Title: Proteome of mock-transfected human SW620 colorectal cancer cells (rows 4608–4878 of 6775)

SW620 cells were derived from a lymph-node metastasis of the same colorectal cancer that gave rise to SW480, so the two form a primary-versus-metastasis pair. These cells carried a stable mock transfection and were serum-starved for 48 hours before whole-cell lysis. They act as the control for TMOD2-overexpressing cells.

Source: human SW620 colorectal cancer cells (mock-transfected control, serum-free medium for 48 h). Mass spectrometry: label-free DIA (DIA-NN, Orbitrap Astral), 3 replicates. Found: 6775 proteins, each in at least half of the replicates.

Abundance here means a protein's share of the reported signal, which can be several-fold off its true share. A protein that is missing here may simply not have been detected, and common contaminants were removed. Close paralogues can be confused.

• GUF1 Translation factor GUF1, mitochondrial [Q8N442] [16 ppm]
• ANKRD28 Serine/threonine-protein phosphatase 6 regulatory ankyrin repeat subunit A [O15084] [16 ppm]
• BLOC1S4 Biogenesis of lysosome-related organelles complex 1 subunit 4 [Q9NUP1] [16 ppm]
• TSEN34 tRNA-splicing endonuclease subunit Sen34 [Q9BSV6] [16 ppm]
• LNX2 Ligand of Numb protein X 2 [Q8N448] [16 ppm]
• CMTR2 Cap-specific mRNA (nucleoside-2'-O-)-methyltransferase 2 [Q8IYT2] [16 ppm]
• POGZ Pogo transposable element with ZNF domain [Q7Z3K3] [16 ppm]
• PSMB9 Proteasome subunit beta type-9 [P28065] [16 ppm]
• ZNF609 Zinc finger protein 609 [O15014] [16 ppm]
• TRAPPC9 Trafficking protein particle complex subunit 9 [Q96Q05] [16 ppm]
• VPS72 Vacuolar protein sorting-associated protein 72 homolog [Q15906] [16 ppm]
• WDR91 WD repeat-containing protein 91 [A4D1P6] [16 ppm]
• PATJ InaD-like protein [Q8NI35] [16 ppm]
• TPM2 Tropomyosin beta chain [P07951] [16 ppm]
• NME6 Nucleoside diphosphate kinase 6 [O75414] [16 ppm]
• MAU2 MAU2 chromatid cohesion factor homolog [Q9Y6X3] [16 ppm]
• IFITM3 Interferon-induced transmembrane protein 3 [Q01628] [16 ppm]
• AMDHD2 N-acetylglucosamine-6-phosphate deacetylase [Q9Y303] [16 ppm]
• PRAG1 Inactive tyrosine-protein kinase PRAG1 [Q86YV5] [16 ppm]
• SETX Probable helicase senataxin [Q7Z333] [16 ppm]
• GDAP2 Ganglioside-induced differentiation-associated protein 2 [Q9NXN4] [16 ppm]
• TOE1 Target of EGR1 protein 1 [Q96GM8] [16 ppm]
• SAP30 Histone deacetylase complex subunit SAP30 [O75446] [16 ppm]
• ERLEC1 Endoplasmic reticulum lectin 1 [Q96DZ1] [16 ppm]
• PAIP2 Polyadenylate-binding protein-interacting protein 2 [Q9BPZ3] [16 ppm]
• SBF1 Myotubularin-related protein 5 [O95248] [16 ppm]
• USP28 Ubiquitin carboxyl-terminal hydrolase 28 [Q96RU2] [16 ppm]
• STX12 Syntaxin-12 [Q86Y82] [16 ppm]
• EXOSC7 Exosome complex component RRP42 [Q15024] [16 ppm]
• IL1RAP Interleukin-1 receptor accessory protein [Q9NPH3] [16 ppm]
• LPCAT4 Lysophospholipid acyltransferase LPCAT4 [Q643R3] [15 ppm]
• QKI KH domain-containing RNA-binding protein QKI [Q96PU8] [15 ppm]
• ZNF740 Zinc finger protein 740 [Q8NDX6] [15 ppm]
• CNNM3 Metal transporter CNNM3 [Q8NE01] [15 ppm]
• RFX5 DNA-binding protein RFX5 [P48382] [15 ppm]
• NANP N-acylneuraminate-9-phosphatase [Q8TBE9] [15 ppm]
• TIMM17B Mitochondrial import inner membrane translocase subunit Tim17-B [O60830] [15 ppm]
• MGAT4B Alpha-1,3-mannosyl-glycoprotein 4-beta-N-acetylglucosaminyltransferase B [Q9UQ53] [15 ppm]
• ANKS1A Ankyrin repeat and SAM domain-containing protein 1A [Q92625] [15 ppm]
• GPN3 GPN-loop GTPase 3 [Q9UHW5] [15 ppm]
• TBPL1 TATA box-binding protein-like 1 [P62380] [15 ppm]
• MED12 Mediator of RNA polymerase II transcription subunit 12 [Q93074] [15 ppm]
• SERINC3 Serine incorporator 3 [Q13530] [15 ppm]
• SCFD2 Sec1 family domain-containing protein 2 [Q8WU76] [15 ppm]
• CLIC5 Chloride intracellular channel protein 5 [Q9NZA1] [15 ppm]
• AP1S1 AP-1 complex subunit sigma-1A [P61966] [15 ppm]
• TOP3B DNA topoisomerase 3-beta-1 [O95985] [15 ppm]
• MAP3K4 Mitogen-activated protein kinase kinase kinase 4 [Q9Y6R4] [15 ppm]
• TMEM222 Transmembrane protein 222 [Q9H0R3] [15 ppm]
• GALT Galactose-1-phosphate uridylyltransferase [P07902] [15 ppm]
• NADK NAD kinase [O95544] [15 ppm]
• USP4 Ubiquitin carboxyl-terminal hydrolase 4 [Q13107] [15 ppm]
• SOAT1 Sterol O-acyltransferase 1 [P35610] [15 ppm]
• GTF2E1 General transcription factor IIE subunit 1 [P29083] [15 ppm]
• NUDT16L1 Tudor-interacting repair regulator protein [Q9BRJ7] [15 ppm]
• ZC3H7A Zinc finger CCCH domain-containing protein 7A [Q8IWR0] [15 ppm]
• ZNF318 Zinc finger protein 318 [Q5VUA4] [15 ppm]
• HDAC7 Histone deacetylase 7 [Q8WUI4] [15 ppm]
• KIF3A Kinesin-like protein KIF3A [Q9Y496] [15 ppm]
• TGFBRAP1 Transforming growth factor-beta receptor-associated protein 1 [Q8WUH2] [15 ppm]
• SHROOM1 Protein Shroom1 [Q2M3G4] [15 ppm]
• TOPBP1 DNA topoisomerase 2-binding protein 1 [Q92547] [15 ppm]
• TSPYL2 Testis-specific Y-encoded-like protein 2 [Q9H2G4] [15 ppm]
• CWC27 Spliceosome-associated protein CWC27 homolog [Q6UX04] [15 ppm]
• HIRA Protein HIRA [P54198] [15 ppm]
• LUZP1 Leucine zipper protein 1 [Q86V48] [15 ppm]
• PHF2 Lysine-specific demethylase PHF2 [O75151] [15 ppm]
• HTRA2 Serine protease HTRA2, mitochondrial [O43464] [15 ppm]
• VPS13A Intermembrane lipid transfer protein VPS13A [Q96RL7] [15 ppm]
• DCTN6 Dynactin subunit 6 [O00399] [15 ppm]
• SEC14L2 SEC14-like protein 2 [O76054] [15 ppm]
• DCP2 m7GpppN-mRNA hydrolase [Q8IU60] [15 ppm]
• MME Neprilysin [P08473] [15 ppm]
• PIMREG Protein PIMREG [Q9BSJ6] [15 ppm]
• MRGBP MRG/MORF4L-binding protein [Q9NV56] [15 ppm]
• SEC24D Protein transport protein Sec24D [O94855] [15 ppm]
• TEX2 Testis-expressed protein 2 [Q8IWB9] [15 ppm]
• OSGEPL1 tRNA N6-adenosine threonylcarbamoyltransferase, mitochondrial [Q9H4B0] [15 ppm]
• USP25 Ubiquitin carboxyl-terminal hydrolase 25 [Q9UHP3] [15 ppm]
• TRAPPC13 Trafficking protein particle complex subunit 13 [A5PLN9] [15 ppm]
• CORO1A Coronin-1A [P31146] [15 ppm]
• PDCD2 Programmed cell death protein 2 [Q16342] [15 ppm]
• NCOR2 Nuclear receptor corepressor 2 [Q9Y618] [15 ppm]
• NSMCE1 Non-structural maintenance of chromosomes element 1 homolog [Q8WV22] [15 ppm]
• MAP7D3 MAP7 domain-containing protein 3 [Q8IWC1] [15 ppm]
• SPDL1 Protein Spindly [Q96EA4] [15 ppm]
• CCDC117 Coiled-coil domain-containing protein 117 [Q8IWD4] [15 ppm]
• RBM45 RNA-binding protein 45 [Q8IUH3] [15 ppm]
• TNFAIP1 BTB/POZ domain-containing adapter for CUL3-mediated RhoA degradation protein 2 [Q13829] [15 ppm]
• EIF2AK4 eIF-2-alpha kinase GCN2 [Q9P2K8] [15 ppm]
• SFXN2 Sideroflexin-2 [Q96NB2] [15 ppm]
• XRN1 5'-3' exoribonuclease 1 [Q8IZH2] [15 ppm]
• MPP3 MAGUK p55 subfamily member 3 [Q13368] [15 ppm]
• CEP41 Centrosomal protein of 41 kDa [Q9BYV8] [15 ppm]
• ARHGAP8 Rho GTPase-activating protein 8 [P85298] [15 ppm]
• THADA tRNA (32-2'-O)-methyltransferase regulator THADA [Q6YHU6] [15 ppm]
• ATP11C Phospholipid-transporting ATPase IG [Q8NB49] [15 ppm]
• SCRN3 Secernin-3 [Q0VDG4] [15 ppm]
• APOL2 Apolipoprotein L2 [Q9BQE5] [15 ppm]
• MRTFB Myocardin-related transcription factor B [Q9ULH7] [15 ppm]
• ASCC1 Activating signal cointegrator 1 complex subunit 1 [Q8N9N2] [15 ppm]
• OSBPL1A Oxysterol-binding protein-related protein 1 [Q9BXW6] [15 ppm]
• ENOSF1 Mitochondrial enolase superfamily member 1 [Q7L5Y1] [15 ppm]
• MED13 Mediator of RNA polymerase II transcription subunit 13 [Q9UHV7] [15 ppm]
• NEPRO Nucleolus and neural progenitor protein [Q6NW34] [15 ppm]
• TAX1BP1 Tax1-binding protein 1 [Q86VP1] [15 ppm]
• TCF12 Transcription factor 12 [Q99081] [15 ppm]
• SP3 Transcription factor Sp3 [Q02447] [15 ppm]
• IQGAP3 Ras GTPase-activating-like protein IQGAP3 [Q86VI3] [15 ppm]
• UBN1 Ubinuclein-1 [Q9NPG3] [15 ppm]
• TAF1 Transcription initiation factor TFIID subunit 1 [P21675] [15 ppm]
• ARMC8 Armadillo repeat-containing protein 8 [Q8IUR7] [15 ppm]
• MLST8 Target of rapamycin complex subunit LST8 [Q9BVC4] [15 ppm]
• Q6ZSR9 Uncharacterized protein FLJ45252 [15 ppm]
• MYH7B Myosin-7B [A7E2Y1] [15 ppm]
• BRD8 Bromodomain-containing protein 8 [Q9H0E9] [15 ppm]
• CALM1/CALM2/CALM3 Calmodulin-1 [P0DP23] [15 ppm]
• NDFIP1 NEDD4 family-interacting protein 1 [Q9BT67] [15 ppm]
• NECTIN1 Nectin-1 [Q15223] [15 ppm]
• PTS 6-pyruvoyl tetrahydrobiopterin synthase [Q03393] [15 ppm]
• TRIM11 E3 ubiquitin-protein ligase TRIM11 [Q96F44] [15 ppm]
• CHAF1B Chromatin assembly factor 1 subunit B [Q13112] [15 ppm]
• PALS1 Protein PALS1 [Q8N3R9] [15 ppm]
• SLC30A5 Proton-coupled zinc antiporter SLC30A5 [Q8TAD4] [15 ppm]
• KBTBD4 Kelch repeat and BTB domain-containing protein 4 [Q9NVX7] [15 ppm]
• HNF1A Hepatocyte nuclear factor 1-alpha [P20823] [15 ppm]
• ADAM15 Disintegrin and metalloproteinase domain-containing protein 15 [Q13444] [15 ppm]
• CCDC97 Coiled-coil domain-containing protein 97 [Q96F63] [15 ppm]
• SMG5 Nonsense-mediated mRNA decay factor SMG5 [Q9UPR3] [15 ppm]
• SETD7 Histone-lysine N-methyltransferase SETD7 [Q8WTS6] [15 ppm]
• QSOX1 Sulfhydryl oxidase 1 [O00391] [15 ppm]
• CASKIN2 Caskin-2 [Q8WXE0] [15 ppm]
• GMIP GEM-interacting protein [Q9P107] [15 ppm]
• STAM Signal transducing adapter molecule 1 [Q92783] [15 ppm]
• DNAJC21 DnaJ homolog subfamily C member 21 [Q5F1R6] [15 ppm]
• KLF5 Krueppel-like factor 5 [Q13887] [15 ppm]
• CHTOP Chromatin target of PRMT1 protein [Q9Y3Y2] [15 ppm]
• VPS13B Intermembrane lipid transfer protein VPS13B [Q7Z7G8] [15 ppm]
• HSPG2 Basement membrane-specific heparan sulfate proteoglycan core protein [P98160] [15 ppm]
• SEPSECS O-phosphoseryl-tRNA(Sec) selenium transferase [Q9HD40] [15 ppm]
• TAF2 Transcription initiation factor TFIID subunit 2 [Q6P1X5] [15 ppm]
• FAM83H Protein FAM83H [Q6ZRV2] [15 ppm]
• KANK2 KN motif and ankyrin repeat domain-containing protein 2 [Q63ZY3] [15 ppm]
• SOS1 Son of sevenless homolog 1 [Q07889] [15 ppm]
• CRYZL1 Quinone oxidoreductase-like protein 1 [O95825] [15 ppm]
• SDR39U1 Epimerase family protein SDR39U1 [Q9NRG7] [15 ppm]
• VARS2 Valine--tRNA ligase, mitochondrial [Q5ST30] [15 ppm]
• CRLF3 Cytokine receptor-like factor 3 [Q8IUI8] [15 ppm]
• MTMR6 Phosphatidylinositol-3,5-bisphosphate 3-phosphatase MTMR6 [Q9Y217] [15 ppm]
• PMS1 PMS1 protein homolog 1 [P54277] [15 ppm]
• RAB43 Ras-related protein Rab-43 [Q86YS6] [15 ppm]
• L3MBTL2 Lethal(3)malignant brain tumor-like protein 2 [Q969R5] [15 ppm]
• CBR4 3-oxoacyl-[acyl-carrier-protein] reductase [Q8N4T8] [15 ppm]
• USF2 Upstream stimulatory factor 2 [Q15853] [15 ppm]
• CNOT6L CCR4-NOT transcription complex subunit 6-like [Q96LI5] [15 ppm]
• SRCAP Helicase SRCAP [Q6ZRS2] [15 ppm]
• RPUSD3 Mitochondrial mRNA pseudouridine synthase RPUSD3 [Q6P087] [15 ppm]
• FOXJ3 Forkhead box protein J3 [Q9UPW0] [15 ppm]
• EXD2 Exonuclease 3'-5' domain-containing protein 2 [Q9NVH0] [14 ppm]
• MCRIP1 Mapk-regulated corepressor-interacting protein 1 [C9JLW8] [14 ppm]
• KDM6A Lysine-specific demethylase 6A [O15550] [14 ppm]
• HELZ2 3'-5' exoribonuclease HELZ2 [Q9BYK8] [14 ppm]
• PRCC Proline-rich protein PRCC [Q92733] [14 ppm]
• FGD4 FYVE, RhoGEF and PH domain-containing protein 4 [Q96M96] [14 ppm]
• MTG1 Mitochondrial ribosome-associated GTPase 1 [Q9BT17] [14 ppm]
• TSEN2 tRNA-splicing endonuclease subunit Sen2 [Q8NCE0] [14 ppm]
• S100A2 Protein S100-A2 [P29034] [14 ppm]
• CWF19L2 CWF19-like protein 2 [Q2TBE0] [14 ppm]
• DTNBP1 Dysbindin [Q96EV8] [14 ppm]
• ANAPC10 Anaphase-promoting complex subunit 10 [Q9UM13] [14 ppm]
• MELK Maternal embryonic leucine zipper kinase [Q14680] [14 ppm]
• FYTTD1 UAP56-interacting factor [Q96QD9] [14 ppm]
• RAVER2 Ribonucleoprotein PTB-binding 2 [Q9HCJ3] [14 ppm]
• ABCD1 ATP-binding cassette sub-family D member 1 [P33897] [14 ppm]
• CERS2 Ceramide synthase 2 [Q96G23] [14 ppm]
• TGS1 Trimethylguanosine synthase [Q96RS0] [14 ppm]
• PLSCR1 Phospholipid scramblase 1 [O15162] [14 ppm]
• TMEM177 Transmembrane protein 177 [Q53S58] [14 ppm]
• MSTO1 Protein misato homolog 1 [Q9BUK6] [14 ppm]
• RECQL5 ATP-dependent DNA helicase Q5 [O94762] [14 ppm]
• IFT27 Intraflagellar transport protein 27 homolog [Q9BW83] [14 ppm]
• OTC Ornithine transcarbamylase, mitochondrial [P00480] [14 ppm]
• DEF6 Differentially expressed in FDCP 6 homolog [Q9H4E7] [14 ppm]
• TMEM201 Transmembrane protein 201 [Q5SNT2] [14 ppm]
• CENATAC Centrosomal AT-AC splicing factor [Q86UT8] [14 ppm]
• OGFOD3 2-oxoglutarate and iron-dependent oxygenase domain-containing protein 3 [Q6PK18] [14 ppm]
• CHEK2 Serine/threonine-protein kinase Chk2 [O96017] [14 ppm]
• IFT81 Intraflagellar transport protein 81 homolog [Q8WYA0] [14 ppm]
• TMEM87B Transmembrane protein 87B [Q96K49] [14 ppm]
• ESS2 Splicing factor ESS-2 homolog [Q96DF8] [14 ppm]
• RHBDF2 Inactive rhomboid protein 2 [Q6PJF5] [14 ppm]
• SEC24B Protein transport protein Sec24B [O95487] [14 ppm]
• STAMBPL1 AMSH-like protease [Q96FJ0] [14 ppm]
• SIVA1 Apoptosis regulatory protein Siva [O15304] [14 ppm]
• IFT52 Intraflagellar transport protein 52 homolog [Q9Y366] [14 ppm]
• ZMYM4 Zinc finger MYM-type protein 4 [Q5VZL5] [14 ppm]
• SLC6A6 Sodium- and chloride-dependent taurine transporter [P31641] [14 ppm]
• TBC1D10B TBC1 domain family member 10B [Q4KMP7] [14 ppm]
• AGRN Agrin [O00468] [14 ppm]
• ASCL2 Achaete-scute homolog 2 [Q99929] [14 ppm]
• RAB24 Ras-related protein Rab-24 [Q969Q5] [14 ppm]
• CD81 CD81 antigen [P60033] [14 ppm]
• ZNF687 Zinc finger protein 687 [Q8N1G0] [14 ppm]
• TMEM181 Transmembrane protein 181 [Q9P2C4] [14 ppm]
• NSD3 Histone-lysine N-methyltransferase NSD3 [Q9BZ95] [14 ppm]
• NT5E 5'-nucleotidase [P21589] [14 ppm]
• BIN3 Bridging integrator 3 [Q9NQY0] [14 ppm]
• PLEKHG3 Pleckstrin homology domain-containing family G member 3 [A1L390] [14 ppm]
• FHIP2A FHF complex subunit HOOK interacting protein 2A [Q5W0V3] [14 ppm]
• RETSAT All-trans-retinol 13,14-reductase [Q6NUM9] [14 ppm]
• MRPL30 Large ribosomal subunit protein uL30m [Q8TCC3] [14 ppm]
• FBXL8 F-box/LRR-repeat protein 8 [Q96CD0] [14 ppm]
• MPHOSPH10 U3 small nucleolar ribonucleoprotein protein MPP10 [O00566] [14 ppm]
• CRBN Protein cereblon [Q96SW2] [14 ppm]
• TOP2B DNA topoisomerase 2-beta [Q02880] [14 ppm]
• RASA2 Ras GTPase-activating protein 2 [Q15283] [14 ppm]
• PTP4A2 Protein tyrosine phosphatase type IVA 2 [Q12974] [14 ppm]
• DYNLT3 Dynein light chain Tctex-type 3 [P51808] [14 ppm]
• CEP85 Centrosomal protein of 85 kDa [Q6P2H3] [14 ppm]
• DDHD2 Triacylglycerol hydrolase DDHD2 [O94830] [14 ppm]
• NEURL4 Neuralized-like protein 4 [Q96JN8] [14 ppm]
• TYSND1 Peroxisomal leader peptide-processing protease [Q2T9J0] [14 ppm]
• BRD7 Bromodomain-containing protein 7 [Q9NPI1] [14 ppm]
• BANF1 Barrier-to-autointegration factor [O75531] [14 ppm]
• ESCO2 N-acetyltransferase ESCO2 [Q56NI9] [14 ppm]
• SPRYD7 SPRY domain-containing protein 7 [Q5W111] [14 ppm]
• TAMM41 Phosphatidate cytidylyltransferase, mitochondrial [Q96BW9] [14 ppm]
• KAT2A Histone acetyltransferase KAT2A [Q92830] [14 ppm]
• SLFN5 Schlafen family member 5 [Q08AF3] [14 ppm]
• CDC25B M-phase inducer phosphatase 2 [P30305] [14 ppm]
• HOOK3 Protein Hook homolog 3 [Q86VS8] [14 ppm]
• RIOX1 Ribosomal oxygenase 1 [Q9H6W3] [14 ppm]
• MED30 Mediator of RNA polymerase II transcription subunit 30 [Q96HR3] [14 ppm]
• PLCD1 1-phosphatidylinositol 4,5-bisphosphate phosphodiesterase delta-1 [P51178] [14 ppm]
• TCF3 Transcription factor E2-alpha [P15923] [14 ppm]
• ITSN1 Intersectin-1 [Q15811] [14 ppm]
• RINT1 RAD50-interacting protein 1 [Q6NUQ1] [14 ppm]
• OCLN Occludin [Q16625] [14 ppm]
• SENP2 Sentrin-specific protease 2 [Q9HC62] [14 ppm]
• FOXRED2 FAD-dependent oxidoreductase domain-containing protein 2 [Q8IWF2] [14 ppm]
• SNUPN Snurportin-1 [O95149] [14 ppm]
• CYBRD1 Plasma membrane ascorbate-dependent reductase CYBRD1 [Q53TN4] [14 ppm]
• GLT8D1 Glycosyltransferase 8 domain-containing protein 1 [Q68CQ7] [14 ppm]
• TRIM41 E3 ubiquitin-protein ligase TRIM41 [Q8WV44] [14 ppm]
• ARID3A AT-rich interactive domain-containing protein 3A [Q99856] [14 ppm]
• GPAT4 Glycerol-3-phosphate acyltransferase 4 [Q86UL3] [14 ppm]
• RHOB Rho-related GTP-binding protein RhoB [P62745] [14 ppm]
• TYW5 tRNA wybutosine-synthesizing protein 5 [A2RUC4] [14 ppm]
• CCDC90B Coiled-coil domain-containing protein 90B, mitochondrial [Q9GZT6] [14 ppm]
• HIVEP2 Transcription factor HIVEP2 [P31629] [14 ppm]
• UVRAG UV radiation resistance-associated gene protein [Q9P2Y5] [14 ppm]
• MRPS11 Small ribosomal subunit protein uS11m [P82912] [14 ppm]
• GDPD1 Lysophospholipase D GDPD1 [Q8N9F7] [14 ppm]
• EDRF1 Erythroid differentiation-related factor 1 [Q3B7T1] [14 ppm]
• DHRS7B Dehydrogenase/reductase SDR family member 7B [Q6IAN0] [14 ppm]
• SETMAR Histone-lysine N-methyltransferase SETMAR [Q53H47] [14 ppm]
• TPRG1L Tumor protein p63-regulated gene 1-like protein [Q5T0D9] [14 ppm]
• ABCB10 ATP-binding cassette sub-family B member 10, mitochondrial [Q9NRK6] [14 ppm]
• B3GALT6 Beta-1,3-galactosyltransferase 6 [Q96L58] [14 ppm]
• MRPL52 Large ribosomal subunit protein mL52 [Q86TS9] [14 ppm]
• MAN1B1 Endoplasmic reticulum mannosyl-oligosaccharide 1,2-alpha-mannosidase [Q9UKM7] [14 ppm]
• TRAPPC1 Trafficking protein particle complex subunit 1 [Q9Y5R8] [14 ppm]
• NDE1 Nuclear distribution protein nudE homolog 1 [Q9NXR1] [14 ppm]
• GPRIN1 G protein-regulated inducer of neurite outgrowth 1 [Q7Z2K8] [14 ppm]
• RBL1 Retinoblastoma-like protein 1 [P28749] [14 ppm]
• DNMBP Dynamin-binding protein [Q6XZF7] [14 ppm]
• REEP4 Receptor expression-enhancing protein 4 [Q9H6H4] [14 ppm]
• SPTY2D1 Protein SPT2 homolog [Q68D10] [14 ppm]
• PLPP6 Polyisoprenoid diphosphate/phosphate phosphohydrolase PLPP6 [Q8IY26] [14 ppm]
• DICER1 Endoribonuclease Dicer [Q9UPY3] [14 ppm]
• HTT Huntingtin [P42858] [14 ppm]